# SNRPD2 – Small nuclear ribonucleoprotein Sm D2 in Bos taurus

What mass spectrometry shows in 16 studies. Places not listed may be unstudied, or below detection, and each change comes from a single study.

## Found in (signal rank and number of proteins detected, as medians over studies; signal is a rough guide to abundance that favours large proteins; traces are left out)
• myoblasts  no. 220 of 4800 (1 study)
• cumulus cells  no. 300 of 2100 (1 study)
• MDBK cells  no. 540 of 3100 (1 study)
• MDBK cells (Bos taurus with Caprine alphaherpesvirus 1)  no. 550 of 3100 (1 study)
• peripheral blood lymphocytes  no. 520 of 1900 (1 study)
• granulosa cells  no. 940 of 4100 (1 study)
• blastocyst  no. 710 of 2200 (2 studies, 640 to 780)
• anterior pituitary  no. 960 of 3800 (1 study)
• corpus luteum  no. 650 of 1700 (1 study)
• rumen epithelium  no. 990 of 3000 (1 study)
• testis  no. 1200 of 4400 (1 study)
• endometrial epithelial cells  no. 780 of 1700 (1 study)
• kidney  no. 2100 of 5200 (1 study)
• arcuate nucleus  no. 2300 of 4300 (1 study)

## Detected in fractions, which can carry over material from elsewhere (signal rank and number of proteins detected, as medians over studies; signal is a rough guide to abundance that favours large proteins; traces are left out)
• endometrium, decellularized extracellular matrix  no. 570 of 1900 (1 study)

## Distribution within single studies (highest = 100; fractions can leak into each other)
• endometrium decellularized extracellular matrix 100, ovarian medulla decellularized extracellular matrix 34, oviduct decellularized extracellular matrix 30

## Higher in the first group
• pools of 4 in vivo-developed embryos from Holstein donor cows | blastocyst vs 8-12 cell stage | quantified only in blastocyst (n=4)

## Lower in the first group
• corpus luteum of German Fleckvieh dairy cows | pregnancy month >7 vs month 1-2 | 1.5x (n=8)
• primary bovine myoblast lines derived from skeletal muscle and expanded in culture | conventional differentiation medium vs undifferentiated myoblasts in myoblast medium | 1.5x (n=2)

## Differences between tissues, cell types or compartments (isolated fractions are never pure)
• Bos taurus decellularized extracellular matrix | endometrium vs oviduct | 3x higher (n=10)